## Homo sapiens MTLN (Mitoregulin)

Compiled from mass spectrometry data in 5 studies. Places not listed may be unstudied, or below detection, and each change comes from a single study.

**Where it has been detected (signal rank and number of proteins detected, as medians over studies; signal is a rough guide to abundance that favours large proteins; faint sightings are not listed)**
  keratinocytes  #2200 of 3800 (1 study)
  MD55A3 cells  #3700 of 7700 (1 study)
  metastatic pancreatic ductal adenocarcinoma tumor  #3700 of 7000 (1 study)
  SK-N-BE(2) cells  #5000 of 7600 (1 study)

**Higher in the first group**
  EZH2 inhibitor vs DMSO, in human OCI-Ly18 diffuse large B cell lymphoma cells: 1.5x (n=4)